## mnaT (L-amino acid N-acyltransferase MnaT) in Escherichia coli

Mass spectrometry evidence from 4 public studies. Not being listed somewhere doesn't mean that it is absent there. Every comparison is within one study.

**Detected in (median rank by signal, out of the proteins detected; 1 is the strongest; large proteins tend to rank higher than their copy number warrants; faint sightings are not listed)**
- biofilm	#1200 of 2400 (1 study)

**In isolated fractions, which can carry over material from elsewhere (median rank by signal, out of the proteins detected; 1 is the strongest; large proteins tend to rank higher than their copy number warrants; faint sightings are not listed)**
- cultured cells, soluble fraction	#290 of 2100 (1 study)
- cultured cells, insoluble fraction	#360 of 2200 (1 study)

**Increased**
- early stationary phase vs exponential phase, in Escherichia coli K-12 DH5α cells grown in M9LB medium: 1.6x (n=3)
- sdsR deletion vs wild type, in Escherichia coli K-12 MG1655 cells grown in Gutnick minimal medium and nitrogen-starved for 24 h: 1.4x (n=3)
- hfq deletion vs wild type, in Escherichia coli K-12 MG1655 cells grown in Gutnick minimal medium and nitrogen-starved for 24 h: 1.3x (n=3)
- Resc4 expression vs natural metC expression, in soluble fraction of E. coli delta metC cells grown in minimal medium to stationary phase: 2.9x (n=3)

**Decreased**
- exponential phase vs lag phase, in Escherichia coli K-12 DH5α cells grown in M9LB medium: 1.6x (n=3)

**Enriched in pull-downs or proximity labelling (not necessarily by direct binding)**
- Resc4 pull-down vs column without bait, in soluble lysate of Escherichia coli on Ni-NTA columns: quantified only in Resc4 bait (n=2)